yecN Inner membrane protein YecN in Escherichia coli [P64515]

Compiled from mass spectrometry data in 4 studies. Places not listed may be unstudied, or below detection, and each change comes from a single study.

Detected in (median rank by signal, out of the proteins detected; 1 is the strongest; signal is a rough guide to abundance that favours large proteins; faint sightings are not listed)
* cultured cells	#1400 of 2500 (1 study)
* biofilm	#1600 of 2600 (1 study)

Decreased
* Escherichia coli ATCC 25922 grown to early stationary phase in Mueller-Hinton broth; nitroxoline-resistant mutant M7 vs wild type: 2-fold (n=4)
* Escherichia coli ATCC 25922 cells grown in LB to early stationary phase; corramycin (0.125x MIC) vs DMSO: 2.8-fold (n=4)